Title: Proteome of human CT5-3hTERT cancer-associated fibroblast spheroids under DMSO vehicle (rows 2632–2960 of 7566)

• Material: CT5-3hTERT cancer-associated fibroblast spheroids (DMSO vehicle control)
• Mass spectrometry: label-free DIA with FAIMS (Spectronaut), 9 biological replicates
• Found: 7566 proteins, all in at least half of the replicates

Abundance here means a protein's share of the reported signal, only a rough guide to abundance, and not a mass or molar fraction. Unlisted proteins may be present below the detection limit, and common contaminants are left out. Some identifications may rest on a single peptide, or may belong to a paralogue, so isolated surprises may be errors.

• CTR9 RNA polymerase-associated protein CTR9 homolog [Q6PD62]	34 ppm
• ASL Argininosuccinate lyase [P04424]	34 ppm
• SLC30A9 Proton-coupled zinc antiporter SLC30A9, mitochondrial [Q6PML9]	34 ppm
• MFSD1 Lysosomal dipeptide transporter MFSD1 [Q9H3U5]	34 ppm
• ITPRIP Inositol 1,4,5-trisphosphate receptor-interacting protein [Q8IWB1]	34 ppm
• Q6ZSR9 Uncharacterized protein FLJ45252	34 ppm
• DDR2 Discoidin domain-containing receptor 2 [Q16832]	34 ppm
• ERC1 ELKS/Rab6-interacting/CAST family member 1 [Q8IUD2]	34 ppm
• EIF2AK2 Interferon-induced, double-stranded RNA-activated protein kinase [P19525]	34 ppm
• CLASP1 CLIP-associating protein 1 [Q7Z460]	34 ppm
• ABI2 Abl interactor 2 [Q9NYB9]	34 ppm
• SUPT20H Transcription factor SPT20 homolog [Q8NEM7]	34 ppm
• WDR26 WD repeat-containing protein 26 [Q9H7D7]	34 ppm
• NUP58 Nucleoporin p58/p45 [Q9BVL2]	34 ppm
• DCAF1 DDB1- and CUL4-associated factor 1 [Q9Y4B6]	34 ppm
• ELP1 Elongator complex protein 1 [O95163]	34 ppm
• WDFY1 WD repeat and FYVE domain-containing protein 1 [Q8IWB7]	34 ppm
• ADAM9 Disintegrin and metalloproteinase domain-containing protein 9 [Q13443]	34 ppm
• PIR Pirin [O00625]	34 ppm
• GPAM Glycerol-3-phosphate acyltransferase 1, mitochondrial [Q9HCL2]	34 ppm
• DHX29 ATP-dependent RNA helicase DHX29 [Q7Z478]	34 ppm
• DHX36 ATP-dependent DNA/RNA helicase DHX36 [Q9H2U1]	34 ppm
• DYNLT1 Dynein light chain Tctex-type 1 [P63172]	34 ppm
• ZRANB2 Zinc finger Ran-binding domain-containing protein 2 [O95218]	34 ppm
• STK4 Serine/threonine-protein kinase 4 [Q13043]	34 ppm
• FAM50A Protein FAM50A [Q14320]	34 ppm
• NUP35 Nucleoporin NUP35 [Q8NFH5]	34 ppm
• JAK1 Tyrosine-protein kinase JAK1 [P23458]	34 ppm
• VPS35L VPS35 endosomal protein-sorting factor-like [Q7Z3J2]	34 ppm
• DDX24 ATP-dependent RNA helicase DDX24 [Q9GZR7]	34 ppm
• RABIF Guanine nucleotide exchange factor MSS4 [P47224]	34 ppm
• EXOC8 Exocyst complex component 8 [Q8IYI6]	34 ppm
• CCDC86 Coiled-coil domain-containing protein 86 [Q9H6F5]	34 ppm
• MOB2 MOB kinase activator 2 [Q70IA6]	34 ppm
• NCBP1 Nuclear cap-binding protein subunit 1 [Q09161]	34 ppm
• DNAJC8 DnaJ homolog subfamily C member 8 [O75937]	33 ppm
• RNF214 RING finger protein 214 [Q8ND24]	33 ppm
• MTM1 Myotubularin [Q13496]	33 ppm
• TKFC Triokinase/FMN cyclase [Q3LXA3]	33 ppm
• MAD1L1 Mitotic spindle assembly checkpoint protein MAD1 [Q9Y6D9]	33 ppm
• PCOLCE Procollagen C-endopeptidase enhancer 1 [Q15113]	33 ppm
• ARAP1 Arf-GAP with Rho-GAP domain, ANK repeat and PH domain-containing protein 1 [Q96P48]	33 ppm
• XPO5 Exportin-5 [Q9HAV4]	33 ppm
• PDXDC1 Pyridoxal-dependent decarboxylase domain-containing protein 1 [Q6P996]	33 ppm
• RBMXL1 RNA binding motif protein, X-linked-like-1 [Q96E39]	33 ppm
• HDHD3 Haloacid dehalogenase-like hydrolase domain-containing protein 3 [Q9BSH5]	33 ppm
• UAP1L1 UDP-N-acetylhexosamine pyrophosphorylase-like protein 1 [Q3KQV9]	33 ppm
• SLC6A6 Sodium- and chloride-dependent taurine transporter [P31641]	33 ppm
• NOL7 U3 small nucleolar RNA-associated protein NOL7 [Q9UMY1]	33 ppm
• BCKDHA 2-oxoisovalerate dehydrogenase subunit alpha, mitochondrial [P12694]	33 ppm
• WDR36 WD repeat-containing protein 36 [Q8NI36]	33 ppm
• TNPO3 Transportin-3 [Q9Y5L0]	33 ppm
• MAN1A1 Mannosyl-oligosaccharide 1,2-alpha-mannosidase IA [P33908]	33 ppm
• VASN Vasorin [Q6EMK4]	33 ppm
• LAMTOR1 Ragulator complex protein LAMTOR1 [Q6IAA8]	33 ppm
• EMC8 ER membrane protein complex subunit 8 [O43402]	33 ppm
• NDUFAF3 NADH dehydrogenase [ubiquinone] 1 alpha subcomplex assembly factor 3 [Q9BU61]	33 ppm
• TBC1D23 TBC1 domain family member 23 [Q9NUY8]	33 ppm
• MGAT2 Alpha-1,6-mannosyl-glycoprotein 2-beta-N-acetylglucosaminyltransferase [Q10469]	33 ppm
• OSBPL1A Oxysterol-binding protein-related protein 1 [Q9BXW6]	33 ppm
• TMEM87A Transmembrane protein 87A [Q8NBN3]	33 ppm
• TPRG1L Tumor protein p63-regulated gene 1-like protein [Q5T0D9]	33 ppm
• RRP1 Ribosomal RNA processing protein 1 homolog A [P56182]	33 ppm
• BCL2L13 Bcl-2-like protein 13 [Q9BXK5]	33 ppm
• TTC9C Tetratricopeptide repeat protein 9C [Q8N5M4]	33 ppm
• EMC3 ER membrane protein complex subunit 3 [Q9P0I2]	33 ppm
• CORO7 Coronin-7 [P57737]	33 ppm
• DBR1 Lariat debranching enzyme [Q9UK59]	33 ppm
• NOL11 Nucleolar protein 11 [Q9H8H0]	33 ppm
• FN3KRP Ketosamine-3-kinase [Q9HA64]	33 ppm
• GYS1 Glycogen [starch] synthase, muscle [P13807]	33 ppm
• C11orf96 Uncharacterized protein C11orf96 [Q7Z7L8]	33 ppm
• RBM17 Splicing factor 45 [Q96I25]	33 ppm
• DYNLRB1 Dynein light chain roadblock-type 1 [Q9NP97]	33 ppm
• AASDHPPT L-aminoadipate-semialdehyde dehydrogenase-phosphopantetheinyl transferase [Q9NRN7]	33 ppm
• NT5C 5'(3')-deoxyribonucleotidase, cytosolic type [Q8TCD5]	33 ppm
• PYCR1 Pyrroline-5-carboxylate reductase 1, mitochondrial [P32322]	33 ppm
• PPP1R12C Protein phosphatase 1 regulatory subunit 12C [Q9BZL4]	32 ppm
• SDSL Serine dehydratase-like [Q96GA7]	32 ppm
• CBX5 Chromobox protein homolog 5 [P45973]	32 ppm
• FHIP2A FHF complex subunit HOOK interacting protein 2A [Q5W0V3]	32 ppm
• FTO Alpha-ketoglutarate-dependent dioxygenase FTO [Q9C0B1]	32 ppm
• ATP5MF ATP synthase F(0) complex subunit f, mitochondrial [P56134]	32 ppm
• CDH2 Cadherin-2 [P19022]	32 ppm
• GTPBP1 GTP-binding protein 1 [O00178]	32 ppm
• DDX18 ATP-dependent RNA helicase DDX18 [Q9NVP1]	32 ppm
• NAA16 N-alpha-acetyltransferase 16, NatA auxiliary subunit [Q6N069]	32 ppm
• ANPEP Aminopeptidase N [P15144]	32 ppm
• DENND10 DENN domain-containing protein 10 [Q8TCE6]	32 ppm
• RPA1 Replication protein A 70 kDa DNA-binding subunit [P27694]	32 ppm
• YIPF4 Protein YIPF4 [Q9BSR8]	32 ppm
• ABRACL Costars family protein ABRACL [Q9P1F3]	32 ppm
• GPC6 Glypican-6 [Q9Y625]	32 ppm
• TMEM63B Mechanosensitive cation channel TMEM63B [Q5T3F8]	32 ppm
• TIPRL TIP41-like protein [O75663]	32 ppm
• VAMP7 Vesicle-associated membrane protein 7 [P51809]	32 ppm
• HRAS GTPase HRas [P01112]	32 ppm
• THEM6 Protein THEM6 [Q8WUY1]	32 ppm
• ZC3H7B Zinc finger CCCH domain-containing protein 7B [Q9UGR2]	32 ppm
• LAMTOR2 Ragulator complex protein LAMTOR2 [Q9Y2Q5]	32 ppm
• GLT8D1 Glycosyltransferase 8 domain-containing protein 1 [Q68CQ7]	32 ppm
• LRRC8C Volume-regulated anion channel subunit LRRC8C [Q8TDW0]	32 ppm
• RABAC1 Prenylated Rab acceptor protein 1 [Q9UI14]	32 ppm
• HK3 Hexokinase-3 [P52790]	32 ppm
• MRPS6 Small ribosomal subunit protein bS6m [P82932]	32 ppm
• PKN1 Serine/threonine-protein kinase N1 [Q16512]	32 ppm
• HMOX2 Heme oxygenase 2 [P30519]	32 ppm
• CTSL Procathepsin L [P07711]	32 ppm
• NAV1 Neuron navigator 1 [Q8NEY1]	32 ppm
• TMEM245 Transmembrane protein 245 [Q9H330]	32 ppm
• NDUFAF4 NADH dehydrogenase [ubiquinone] 1 alpha subcomplex assembly factor 4 [Q9P032]	32 ppm
• COL7A1 Collagen alpha-1(VII) chain [Q02388]	32 ppm
• CD14 Monocyte differentiation antigen CD14 [P08571]	32 ppm
• PELO Protein pelota homolog [Q9BRX2]	32 ppm
• MICAL1 [F-actin]-monooxygenase MICAL1 [Q8TDZ2]	32 ppm
• SYNPO2 Synaptopodin-2 [Q9UMS6]	32 ppm
• SLC38A2 Sodium-coupled neutral amino acid symporter 2 [Q96QD8]	32 ppm
• S100A9 Protein S100-A9 [P06702]	32 ppm
• NUDT4 Diphosphoinositol polyphosphate phosphohydrolase 2 [Q9NZJ9]	32 ppm
• MRPL39 Large ribosomal subunit protein mL39 [Q9NYK5]	32 ppm
• SORBS3 Vinexin [O60504]	32 ppm
• BABAM1 BRISC and BRCA1-A complex member 1 [Q9NWV8]	31 ppm
• PTDSS2 Phosphatidylserine synthase 2 [Q9BVG9]	31 ppm
• SNX33 Sorting nexin-33 [Q8WV41]	31 ppm
• YIPF3 Protein YIPF3 [Q9GZM5]	31 ppm
• WDR55 WD repeat-containing protein 55 [Q9H6Y2]	31 ppm
• RIPOR3 RIPOR family member 3 [Q96MK2]	31 ppm
• VTI1B Vesicle transport through interaction with t-SNAREs homolog 1B [Q9UEU0]	31 ppm
• KPNA2 Importin subunit alpha-1 [P52292]	31 ppm
• DNAJB4 DnaJ homolog subfamily B member 4 [Q9UDY4]	31 ppm
• SLC30A1 Proton-coupled zinc antiporter SLC30A1 [Q9Y6M5]	31 ppm
• LDAH Lipid droplet-associated hydrolase [Q9H6V9]	31 ppm
• MMP2 72 kDa type IV collagenase [P08253]	31 ppm
• LUC7L Putative RNA-binding protein Luc7-like 1 [Q9NQ29]	31 ppm
• PRPF4 U4/U6 small nuclear ribonucleoprotein Prp4 [O43172]	31 ppm
• CRIP2 Cysteine-rich protein 2 [P52943]	31 ppm
• LMOD1 Leiomodin-1 [P29536]	31 ppm
• YIF1B Protein YIF1B [Q5BJH7]	31 ppm
• DCTD Deoxycytidylate deaminase [P32321]	31 ppm
• SLTM SAFB-like transcription modulator [Q9NWH9]	31 ppm
• STIM1 Stromal interaction molecule 1 [Q13586]	31 ppm
• UTP14A U3 small nucleolar RNA-associated protein 14 homolog A [Q9BVJ6]	31 ppm
• SEC14L2 SEC14-like protein 2 [O76054]	31 ppm
• NME3 Nucleoside diphosphate kinase 3 [Q13232]	31 ppm
• SNX29 Sorting nexin-29 [Q8TEQ0]	31 ppm
• NBN Nibrin [O60934]	31 ppm
• NRP2 Neuropilin-2 [O60462]	31 ppm
• PCBD1 Pterin-4-alpha-carbinolamine dehydratase [P61457]	31 ppm
• ARID4B AT-rich interactive domain-containing protein 4B [Q4LE39]	31 ppm
• AARS2 Alanine--tRNA ligase, mitochondrial [Q5JTZ9]	31 ppm
• FKBP14 Peptidyl-prolyl cis-trans isomerase FKBP14 [Q9NWM8]	31 ppm
• NIFK MKI67 FHA domain-interacting nucleolar phosphoprotein [Q9BYG3]	31 ppm
• MPZL1 Myelin protein zero-like protein 1 [O95297]	31 ppm
• FNDC3A Fibronectin type-III domain-containing protein 3A [Q9Y2H6]	31 ppm
• ASH2L Set1/Ash2 histone methyltransferase complex subunit ASH2 [Q9UBL3]	31 ppm
• FIP1L1 Pre-mRNA 3'-end-processing factor FIP1 [Q6UN15]	31 ppm
• RPS27L Ribosomal protein eS27-like [Q71UM5]	31 ppm
• MRPL23 Large ribosomal subunit protein uL23m [Q16540]	31 ppm
• PTP4A2 Protein tyrosine phosphatase type IVA 2 [Q12974]	31 ppm
• MIA3 Transport and Golgi organization protein 1 homolog [Q5JRA6]	31 ppm
• GOLGA2 Golgin subfamily A member 2 [Q08379]	30 ppm
• CPSF2 Cleavage and polyadenylation specificity factor subunit 2 [Q9P2I0]	30 ppm
• METAP2 Methionine aminopeptidase 2 [P50579]	30 ppm
• AIFM2 Ferroptosis suppressor protein 1 [Q9BRQ8]	30 ppm
• FHOD1 FH1/FH2 domain-containing protein 1 [Q9Y613]	30 ppm
• TIMM29 Mitochondrial import inner membrane translocase subunit Tim29 [Q9BSF4]	30 ppm
• SUMF1 Formylglycine-generating enzyme [Q8NBK3]	30 ppm
• TAP1 Antigen peptide transporter 1 [Q03518]	30 ppm
• BCKDK Branched-chain alpha-ketoacid dehydrogenase kinase [O14874]	30 ppm
• STAMBPL1 AMSH-like protease [Q96FJ0]	30 ppm
• USP39 Ubiquitin carboxyl-terminal hydrolase 39 [Q53GS9]	30 ppm
• POLDIP3 Polymerase delta-interacting protein 3 [Q9BY77]	30 ppm
• ABCB7 Iron-sulfur clusters transporter ABCB7, mitochondrial [O75027]	30 ppm
• UTP15 U3 small nucleolar RNA-associated protein 15 homolog [Q8TED0]	30 ppm
• SYNGR2 Synaptogyrin-2 [O43760]	30 ppm
• RAB22A Ras-related protein Rab-22A [Q9UL26]	30 ppm
• NBAS NBAS subunit of NRZ tethering complex [A2RRP1]	30 ppm
• UBE2O (E3-independent) E2 ubiquitin-conjugating enzyme [Q9C0C9]	30 ppm
• GSDMD Gasdermin-D [P57764]	30 ppm
• B3GAT3 Galactosylgalactosylxylosylprotein 3-beta-glucuronosyltransferase 3 [O94766]	30 ppm
• ATP11B Phospholipid-transporting ATPase IF [Q9Y2G3]	30 ppm
• POLR2E DNA-directed RNA polymerases I, II, and III subunit RPABC1 [P19388]	30 ppm
• ARID1A AT-rich interactive domain-containing protein 1A [O14497]	30 ppm
• WDR37 WD repeat-containing protein 37 [Q9Y2I8]	30 ppm
• STARD3NL STARD3 N-terminal-like protein [O95772]	30 ppm
• CCDC22 Coiled-coil domain-containing protein 22 [O60826]	30 ppm
• DHRS1 Dehydrogenase/reductase SDR family member 1 [Q96LJ7]	30 ppm
• CHTOP Chromatin target of PRMT1 protein [Q9Y3Y2]	30 ppm
• HIP1 Huntingtin-interacting protein 1 [O00291]	30 ppm
• BTAF1 TATA-binding protein-associated factor 172 [O14981]	30 ppm
• DCAF13 DDB1- and CUL4-associated factor 13 [Q9NV06]	30 ppm
• CLN5 Bis(monoacylglycero)phosphate synthase CLN5 [O75503]	30 ppm
• DCTN3 Dynactin subunit 3 [O75935]	30 ppm
• NMNAT1 Nicotinamide/nicotinic acid mononucleotide adenylyltransferase 1 [Q9HAN9]	30 ppm
• RPS26 Small ribosomal subunit protein eS26 [P62854]	30 ppm
• CCDC93 Coiled-coil domain-containing protein 93 [Q567U6]	30 ppm
• ARID1B AT-rich interactive domain-containing protein 1B [Q8NFD5]	30 ppm
• MRPL27 Large ribosomal subunit protein bL27m [Q9P0M9]	30 ppm
• COG6 Conserved oligomeric Golgi complex subunit 6 [Q9Y2V7]	30 ppm
• CC2D1A Coiled-coil and C2 domain-containing protein 1A [Q6P1N0]	30 ppm
• CROT Peroxisomal carnitine O-octanoyltransferase [Q9UKG9]	30 ppm
• RAD23A UV excision repair protein RAD23 homolog A [P54725]	30 ppm
• SPATS2L SPATS2-like protein [Q9NUQ6]	30 ppm
• ISCU Iron-sulfur cluster assembly enzyme ISCU [Q9H1K1]	30 ppm
• S100A16 Protein S100-A16 [Q96FQ6]	29 ppm
• KIF2A Kinesin-like protein KIF2A [O00139]	29 ppm
• RNF2 E3 ubiquitin-protein ligase RING2 [Q99496]	29 ppm
• CDKN2AIP CDKN2A-interacting protein [Q9NXV6]	29 ppm
• PITX1 Pituitary homeobox 1 [P78337]	29 ppm
• DUT Deoxyuridine 5'-triphosphate nucleotidohydrolase, mitochondrial [P33316]	29 ppm
• AHNAK2 Protein AHNAK2 [Q8IVF2]	29 ppm
• CLNS1A Methylosome subunit pICln [P54105]	29 ppm
• LUZP1 Leucine zipper protein 1 [Q86V48]	29 ppm
• QSOX1 Sulfhydryl oxidase 1 [O00391]	29 ppm
• OS9 Protein OS-9 [Q13438]	29 ppm
• ARFGEF1 Brefeldin A-inhibited guanine nucleotide-exchange protein 1 [Q9Y6D6]	29 ppm
• EXOSC9 Exosome complex component RRP45 [Q06265]	29 ppm
• FNDC3B Fibronectin type III domain-containing protein 3B [Q53EP0]	29 ppm
• SCAF8 SR-related and CTD-associated factor 8 [Q9UPN6]	29 ppm
• XRCC4 DNA repair protein XRCC4 [Q13426]	29 ppm
• NDUFS6 NADH dehydrogenase [ubiquinone] iron-sulfur protein 6, mitochondrial [O75380]	29 ppm
• RABGAP1 Rab GTPase-activating protein 1 [Q9Y3P9]	29 ppm
• SLC25A25 Mitochondrial adenyl nucleotide antiporter SLC25A25 [Q6KCM7]	29 ppm
• USP47 Ubiquitin carboxyl-terminal hydrolase 47 [Q96K76]	29 ppm
• PRPF38B Pre-mRNA-splicing factor 38B [Q5VTL8]	29 ppm
• HS2ST1 Heparan sulfate 2-O-sulfotransferase 1 [Q7LGA3]	29 ppm
• MFN2 Mitofusin-2 [O95140]	29 ppm
• TCAF1 TRPM8 channel-associated factor 1 [Q9Y4C2]	29 ppm
• NIP7 60S ribosome subunit biogenesis protein NIP7 homolog [Q9Y221]	29 ppm
• VPS52 Vacuolar protein sorting-associated protein 52 homolog [Q8N1B4]	29 ppm
• GRWD1 Glutamate-rich WD repeat-containing protein 1 [Q9BQ67]	29 ppm
• CALM1/CALM2/CALM3 Calmodulin-1 [P0DP23]	29 ppm
• KRTCAP2 Dolichyl-diphosphooligosaccharide--protein glycosyltransferase subunit KCP2 [Q8N6L1]	29 ppm
• NDUFV3 NADH dehydrogenase [ubiquinone] flavoprotein 3, mitochondrial [P56181]	29 ppm
• UBE3A Ubiquitin-protein ligase E3A [Q05086]	29 ppm
• RPL7L1 Ribosomal protein uL30-like [Q6DKI1]	29 ppm
• DHRS3 Short-chain dehydrogenase/reductase 3 [O75911]	29 ppm
• NEK9 Serine/threonine-protein kinase Nek9 [Q8TD19]	29 ppm
• MCM3 DNA replication licensing factor MCM3 [P25205]	29 ppm
• PRXL2C Peroxiredoxin-like 2C [Q7RTV5]	29 ppm
• USP30 Ubiquitin carboxyl-terminal hydrolase 30 [Q70CQ3]	29 ppm
• CHLSN Protein cholesin [Q9BRJ6]	29 ppm
• TMEM258 Dolichyl-diphosphooligosaccharide--protein glycosyltransferase subunit TMEM258 [P61165]	29 ppm
• EMC6 ER membrane protein complex subunit 6 [Q9BV81]	29 ppm
• TOMM34 Mitochondrial import receptor subunit TOM34 [Q15785]	29 ppm
• TPRKB EKC/KEOPS complex subunit TPRKB [Q9Y3C4]	29 ppm
• CAMK1D Calcium/calmodulin-dependent protein kinase type 1D [Q8IU85]	29 ppm
• PGRMC1 Membrane-associated progesterone receptor component 1 [O00264]	29 ppm
• CHPF2 Chondroitin sulfate glucuronyltransferase [Q9P2E5]	29 ppm
• AACS Acetoacetyl-CoA synthetase [Q86V21]	29 ppm
• EXOSC10 Exosome complex component 10 [Q01780]	29 ppm
• SDAD1 Protein SDA1 homolog [Q9NVU7]	29 ppm
• THOC6 THO complex subunit 6 [Q86W42]	28 ppm
• WDR48 WD repeat-containing protein 48 [Q8TAF3]	28 ppm
• AMDHD2 N-acetylglucosamine-6-phosphate deacetylase [Q9Y303]	28 ppm
• OSBPL9 Oxysterol-binding protein-related protein 9 [Q96SU4]	28 ppm
• LARP4 La-related protein 4 [Q71RC2]	28 ppm
• GCSH Glycine cleavage system H protein, mitochondrial [P23434]	28 ppm
• FNTB Protein farnesyltransferase subunit beta [P49356]	28 ppm
• GEMIN5 Gem-associated protein 5 [Q8TEQ6]	28 ppm
• ATP1B1 Sodium/potassium-transporting ATPase subunit beta-1 [P05026]	28 ppm
• PPP2R5C Serine/threonine-protein phosphatase 2A 56 kDa regulatory subunit gamma isoform [Q13362]	28 ppm
• RUFY2 RUN and FYVE domain-containing protein 2 [Q8WXA3]	28 ppm
• PXN Paxillin [P49023]	28 ppm
• GPKOW G-patch domain and KOW motifs-containing protein [Q92917]	28 ppm
• PPIC Peptidyl-prolyl cis-trans isomerase C [P45877]	28 ppm
• PSMG2 Proteasome assembly chaperone 2 [Q969U7]	28 ppm
• RPP38 Ribonuclease P protein subunit p38 [P78345]	28 ppm
• CEACAM1 Cell adhesion molecule CEACAM1 [P13688]	28 ppm
• BAG6 Large proline-rich protein BAG6 [P46379]	28 ppm
• OCC1 Overexpressed in colon carcinoma 1 protein [Q8TAD7]	28 ppm
• NAXD ATP-dependent (S)-NAD(P)H-hydrate dehydratase [Q8IW45]	28 ppm
• LIMS1 LIM and senescent cell antigen-like-containing domain protein 1 [P48059]	28 ppm
• CDC40 Pre-mRNA-processing factor 17 [O60508]	28 ppm
• GLIPR2 Golgi-associated plant pathogenesis-related protein 1 [Q9H4G4]	28 ppm
• CLEC2B C-type lectin domain family 2 member B [Q92478]	28 ppm
• PCID2 PCI domain-containing protein 2 [Q5JVF3]	28 ppm
• TBC1D10A TBC1 domain family member 10A [Q9BXI6]	28 ppm
• ACACA Acetyl-CoA carboxylase 1 [Q13085]	28 ppm
• SCAMP1 Secretory carrier-associated membrane protein 1 [O15126]	28 ppm
• RIOX1 Ribosomal oxygenase 1 [Q9H6W3]	28 ppm
• ERLEC1 Endoplasmic reticulum lectin 1 [Q96DZ1]	28 ppm
• MRPS30 Large ribosomal subunit protein mL65 [Q9NP92]	28 ppm
• BAX Apoptosis regulator BAX [Q07812]	28 ppm
• UBE2R2 Ubiquitin-conjugating enzyme E2 R2 [Q712K3]	28 ppm
• LUC7L3 Luc7-like protein 3 [O95232]	28 ppm
• MIA2 Melanoma inhibitory activity protein 2 [Q96PC5]	28 ppm
• STRN4 Striatin-4 [Q9NRL3]	27 ppm
• BRCC3 Lys-63-specific deubiquitinase BRCC36 [P46736]	27 ppm
• POLR2C DNA-directed RNA polymerase II subunit RPB3 [P19387]	27 ppm
• SLC12A2 Solute carrier family 12 member 2 [P55011]	27 ppm
• HARS2 Histidine--tRNA ligase, mitochondrial [P49590]	27 ppm
• GRPEL1 GrpE protein homolog 1, mitochondrial [Q9HAV7]	27 ppm
• TMPRSS11F Transmembrane protease serine 11F [Q6ZWK6]	27 ppm
• WDR11 WD repeat-containing protein 11 [Q9BZH6]	27 ppm
• MTOR Serine/threonine-protein kinase mTOR [P42345]	27 ppm
• EIF2D Eukaryotic translation initiation factor 2D [P41214]	27 ppm
• TMEM115 Transmembrane protein 115 [Q12893]	27 ppm
• UBFD1 Ubiquitin domain-containing protein UBFD1 [O14562]	27 ppm
• AKT1 RAC-alpha serine/threonine-protein kinase [P31749]	27 ppm
• RBBP5 Retinoblastoma-binding protein 5 [Q15291]	27 ppm
• ANO6 Anoctamin-6 [Q4KMQ2]	27 ppm
• RIDA 2-iminobutanoate/2-iminopropanoate deaminase [P52758]	27 ppm
• PKN2 Serine/threonine-protein kinase N2 [Q16513]	27 ppm
• NMT1 Glycylpeptide N-tetradecanoyltransferase 1 [P30419]	27 ppm
• GUK1 Guanylate kinase [Q16774]	27 ppm
• TSNAX Translin-associated protein X [Q99598]	27 ppm
• MPC2 Mitochondrial pyruvate carrier 2 [O95563]	27 ppm
• POLR1A DNA-directed RNA polymerase I subunit RPA1 [O95602]	27 ppm
• MYO9B Unconventional myosin-IXb [Q13459]	27 ppm
• HOMER3 Homer protein homolog 3 [Q9NSC5]	27 ppm
• TRIO Triple functional domain protein [O75962]	27 ppm
• RELCH RAB11-binding protein RELCH [Q9P260]	27 ppm
• ITGB5 Integrin beta-5 [P18084]	27 ppm
• NUP43 Nucleoporin Nup43 [Q8NFH3]	27 ppm
• SNX18 Sorting nexin-18 [Q96RF0]	27 ppm
• EDC3 Enhancer of mRNA-decapping protein 3 [Q96F86]	27 ppm
• EEPD1 Endonuclease/exonuclease/phosphatase family domain-containing protein 1 [Q7L9B9]	27 ppm
• NMD3 60S ribosomal export protein NMD3 [Q96D46]	27 ppm
• MYO1E Unconventional myosin-Ie [Q12965]	27 ppm
• LCLAT1 Lysocardiolipin acyltransferase 1 [Q6UWP7]	27 ppm
• PPP4R3A Serine/threonine-protein phosphatase 4 regulatory subunit 3A [Q6IN85]	27 ppm
• VPS28 Vacuolar protein sorting-associated protein 28 homolog [Q9UK41]	27 ppm
• PVR Poliovirus receptor [P15151]	27 ppm
• POGZ Pogo transposable element with ZNF domain [Q7Z3K3]	27 ppm
• MECR Enoyl-[acyl-carrier-protein] reductase, mitochondrial [Q9BV79]	27 ppm
• NECAP2 Adaptin ear-binding coat-associated protein 2 [Q9NVZ3]	27 ppm
• P2RX4 P2X purinoceptor 4 [Q99571]	27 ppm
• INPPL1 Phosphatidylinositol 3,4,5-trisphosphate 5-phosphatase 2 [O15357]	27 ppm